Uracil-DNA glycosylase (ung), Streptococcus pneumoniae

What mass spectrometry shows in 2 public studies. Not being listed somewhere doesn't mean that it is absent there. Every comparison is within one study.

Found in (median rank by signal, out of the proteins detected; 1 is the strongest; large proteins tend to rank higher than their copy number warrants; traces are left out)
cultured cells: rank 650 of 1300 (1 study)

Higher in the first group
in vivo-mimicking metal medium (IVM-CDM) vs standard CDM, in Streptococcus pneumoniae strain BHN100 cultured to exponential phase: 1.5-fold (n=3)
in vivo-mimicking metal medium (IVM-CDM) vs standard CDM, in Streptococcus pneumoniae strain BHN418 cultured to exponential phase: 1.5-fold (n=3)